## Rhodotorula toruloides RHTO_05562, Very-long-chain 3-oxoacyl-CoA reductase

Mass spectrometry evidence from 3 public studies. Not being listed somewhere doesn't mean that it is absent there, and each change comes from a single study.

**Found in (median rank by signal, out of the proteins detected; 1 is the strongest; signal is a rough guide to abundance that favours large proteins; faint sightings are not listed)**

• cultured cells [no. 1000 of 2800 (3 studies, 890 to 1200)]

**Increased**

• Rhodotorula toruloides cells grown on xylose in batch bioreactors | adapted strain with 20 mmol/L H2O2 (171 h) vs parental strain without H2O2 (168 h), both in late stationary phase | 1.6x (n=3)

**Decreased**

• Rhodotorula toruloides cells grown on xylose in batch bioreactors | 168 h late stationary phase vs 48 h exponential phase | 1.6x (n=3)